# zfyve21 (Zinc finger FYVE domain-containing protein 21) in Danio rerio [B8A6I1]

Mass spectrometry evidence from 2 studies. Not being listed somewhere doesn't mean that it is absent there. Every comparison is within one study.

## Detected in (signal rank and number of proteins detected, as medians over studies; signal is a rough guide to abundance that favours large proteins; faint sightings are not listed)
- liver	rank 3500 of 5200 (1 study)
- PAC2 cells	rank 4300 of 6400 (1 study)

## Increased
- day 28 (late stationary phase) vs day 4 (early exponential phase) — zebrafish PAC2 embryonic cell line cultured cells — 1.6× (n=3)